Title: Protein YRO2 (YRO2) in Saccharomyces cerevisiae [P38079]

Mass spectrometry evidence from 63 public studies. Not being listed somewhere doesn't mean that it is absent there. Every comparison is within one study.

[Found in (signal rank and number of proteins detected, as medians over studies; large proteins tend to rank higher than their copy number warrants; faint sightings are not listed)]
- colonies  no. 520 of 2500 (1 study)
- cultured cells  no. 990 of 3500 (44 studies, middle half 600 to 1500)

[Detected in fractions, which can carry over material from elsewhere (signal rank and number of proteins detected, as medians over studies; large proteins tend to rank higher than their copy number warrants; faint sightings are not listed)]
- cultured cells, vacuolar membrane  no. 87 of 2600 (1 study)
- cultured cells, mitochondria  no. 380 of 3300 (2 studies, 130 to 630)
- cultured cells, nucleus  no. 450 of 3400 (2 studies, 380 to 510)
- cultured cells, chromatin  no. 580 of 4300 (2 studies, 320 to 850)
- cultured cells, insoluble fraction  no. 500 of 3000 (2 studies, 490 to 510)
- cultured cells, carbonate-washed membranes  no. 500 of 2900 (1 study)
- cultured cells, 1,000 g pellet  no. 740 of 3900 (1 study)
- cultured cells, 6,000 g pellet  no. 760 of 4000 (1 study)
- cultured cells, 3,000 g pellet  no. 780 of 3900 (1 study)
- cultured cells, 12,000 g pellet  no. 810 of 3600 (1 study)

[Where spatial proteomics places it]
- vacuole  yeast cells

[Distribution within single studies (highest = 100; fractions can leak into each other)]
- fractions of cultured cells: carbonate-washed membranes 100, ER membranes, Rtn1 immunoisolation 92, crude membranes 44, whole 19
- fractions of cultured cells: 3,000 g pellet 100, 6,000 g pellet 99, 1,000 g pellet 91, 12,000 g pellet 58

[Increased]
- wild-type Saccharomyces cerevisiae cells grown in SCD medium | rpn4 deletion vs wild type, both untreated | 3.9x (n=4)
- soluble fraction of Saccharomyces cerevisiae cultures | 37 °C for 30 min vs 25 °C | 3.6x (n=6)
- soluble fraction of Saccharomyces cerevisiae cultures | 42 °C for 30 min vs 25 °C | 3x (n=6)
- Saccharomyces cerevisiae cells | 37 °C for 60 min vs 25 °C, wild type | 3.1x (n=3)
- Saccharomyces cerevisiae cells | 42 °C for 60 min vs 25 °C, Hsf1-depleted Msn2/4-deleted cells | quantified only in Mutant soluble 42C (n=3)
- Saccharomyces cerevisiae cells | 37 °C for 60 min vs 25 °C, Hsf1-depleted Msn2/4-deleted cells | quantified only in Mutant soluble 37C (n=3)
- Saccharomyces cerevisiae BY4741 yeast cells | GC7 vs no GC7, both in spe1 deletion under 6 h nitrogen starvation | 3.2x (n=4)
- exponentially growing Saccharomyces cerevisiae W303 cells in YEPD medium at 25 °C | ubc4 deletion vs wild type | 1.7x (n=3)
- Saccharomyces cerevisiae BY4741 cells grown in YPD | 41°C for 4 h vs 25°C, in wild-type | 3.9x (n=3)
- high-speed sedimentation fractions of cross-linked lysate of Saccharomyces cerevisiae cells expressing Myc-tagged Tpk3 | heat stress (39 C) vs unstressed, supernatant fraction | 1.5x (n=3)
- haploid Saccharomyces cerevisiae cells grown in SCD medium | prior heat shock vs no heat shock, 1 h glucose starvation | 2.1x (n=4)
- haploid Saccharomyces cerevisiae cells grown in SCD medium | prior heat shock vs no heat shock, 1 h glucose starvation with antimycin A | 2x (n=4)
- mitochondria isolated from Saccharomyces cerevisiae YPH499 cells | 37 °C vs 23 °C in wild type | 7.4x (n=4)

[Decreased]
- wild-type Saccharomyces cerevisiae cells grown in SCD medium | tunicamycin (4 h) vs untreated | 2.3x (n=4)
- wild-type Saccharomyces cerevisiae cells grown in SCD medium | tunicamycin (4 h) vs untreated, in rpn4 deletion cells | 1.6x (n=4)
- Saccharomyces cerevisiae chemostat cultures at dilution rate 0.2 per hour | nitrogen limitation (C/N 30) vs carbon limitation | 7.4x (n=2)
- Saccharomyces cerevisiae chemostat cultures at dilution rate 0.2 per hour | nitrogen limitation (C/N 50) vs carbon limitation | 4.4x (n=2)
- Saccharomyces cerevisiae chemostat cultures at dilution rate 0.2 per hour | nitrogen limitation (C/N 115) vs carbon limitation | 6.9x (n=2)
- glucose-limited chemostat cultures of Saccharomyces cerevisiae CEN.PK113-7D | two-compartment scale-down system with glucose gradients vs single well-mixed chemostat | 5.7x (n=18)
- chromatin fraction of alpha-factor G1-arrested Saccharomyces cerevisiae cells | Zeocin vs untreated, in wild-type cells | 1.5x (n=3)
- Saccharomyces cerevisiae cells | Hsf1 depletion with Msn2/Msn4 deletion vs wild type, at 37 °C for 60 min | 3.4x (n=3)
- Saccharomyces cerevisiae cells | Hsf1 depletion with Msn2/Msn4 deletion vs wild type, at 42 °C for 60 min | 2.6x (n=3)
- Saccharomyces cerevisiae anchor-away strain cells | Hsf1 depletion with Msn2/Msn4 deletion vs control strain, at 37 °C for 30 min | 2x (n=3)
- Saccharomyces cerevisiae anchor-away strain cells | Hsf1 depletion with Msn2/Msn4 deletion vs control strain, at 42 °C for 30 min | 2.1x (n=3)
- Saccharomyces cerevisiae cells | 2 h recovery vs YPE growth, wild type | 3.8x (n=3)
- diploid SK1 budding yeast cells | 5 h vs 0 h in sporulation medium | 10x (n=3)
- diploid SK1 budding yeast cells | 10 h vs 0 h in sporulation medium | 12x (n=3)
- Saccharomyces cerevisiae cells grown on synthetic minimal glucose medium for 24 h | PMR1 deletion vs wild type | 1.9x (n=3)
- clarified lysate of Saccharomyces cerevisiae BY4742 cells from log-phase culture | desiccated and rehydrated soluble fraction vs total lysate | 2.4x (n=3)
- whole cells of Saccharomyces cerevisiae strain BY4741 | oleate vs glucose as carbon source | 8.9x (n=4)

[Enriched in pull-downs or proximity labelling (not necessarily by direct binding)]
- anti-GFP pull-downs from rapamycin-treated Saccharomyces cerevisiae cells | eGFP-Atg8 pull-down (wild-type Ede1) vs untagged control | 3.7x (n=4)
- Xrn1-TAP affinity purifications from Saccharomyces cerevisiae (BY4741 background) vs total cell extracts of Saccharomyces cerevisiae Xrn1-TAP strain (BY4741 background) | Xrn1-TAP eluate vs total cell extract, post-diauxic shift | quantified only in Xrn1-TAP eluate (n=3)

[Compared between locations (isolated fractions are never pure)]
- Saccharomyces cerevisiae cells expressing Elo3 bait grown in SCD complete medium | Elo3-isolated ER membranes vs whole cell lysate | 10x higher (n=3)
- Saccharomyces cerevisiae cells expressing Rtn1 bait grown in SCD complete medium | Rtn1-isolated ER membranes vs whole cell lysate | 11x higher (n=3)

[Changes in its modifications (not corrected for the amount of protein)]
- S293 phosphorylation (P38079): Saccharomyces cerevisiae cells grown in synthetic dextrose complete medium | rim15 deletion vs wild type, both treated with rapamycin for 1 h | 2.6x lower (n=3)
- S293 phosphorylation (P38079): Saccharomyces cerevisiae cells grown in SD medium | 8 days of starvation vs exponential growth, both untreated | 24x higher (n=3)
- S293 phosphorylation (P38079): Saccharomyces cerevisiae BY4741 cells | starvation vs exponential growth | 7.7x higher (n=2)
- S296 phosphorylation (P38079): Saccharomyces cerevisiae cells grown in SD medium | 8 days of starvation vs exponential growth, both untreated | 99x higher (n=3)
- S297 phosphorylation (P38079): Saccharomyces cerevisiae cells grown in SD medium | 8 days of starvation vs exponential growth, both untreated | 7.2x higher (n=3)
- S297 phosphorylation (P38079): Saccharomyces cerevisiae cells grown in SD medium | heat shock vs exponential growth, both untreated | 3.7x higher (n=3)
- S297 phosphorylation (P38079): Saccharomyces cerevisiae BY4741 cells | starvation vs exponential growth | 11x higher (n=2)
- S299 phosphorylation (P38079): Saccharomyces cerevisiae cells grown in SD medium | 8 days of starvation vs exponential growth, both untreated | 4.3x higher (n=3)
- S299 phosphorylation (P38079): Saccharomyces cerevisiae BY4741 cells | starvation vs exponential growth | 7.3x higher (n=2)
- S301 phosphorylation (P38079): Saccharomyces cerevisiae cells grown in SD medium | 8 days of starvation vs exponential growth, both untreated | 4.8x higher (n=3)
- S302 phosphorylation (P38079): Saccharomyces cerevisiae cells grown in SD medium | 8 days of starvation vs exponential growth, both untreated | 3.2x higher (n=3)
- S302 phosphorylation (P38079): Saccharomyces cerevisiae BY4741 cells | starvation vs exponential growth | 5x higher (n=2)
- S343 phosphorylation (P38079): Saccharomyces cerevisiae cells grown in SD medium | 8 days of starvation vs exponential growth, both untreated | 62x higher (n=3)
- T341 phosphorylation (P38079): Saccharomyces cerevisiae cells grown in SD medium | 8 days of starvation vs exponential growth, both untreated | 21x higher (n=3)
- T341 phosphorylation (P38079): Saccharomyces cerevisiae cells grown in SD medium | heat shock vs exponential growth, both untreated | 2.6x higher (n=3)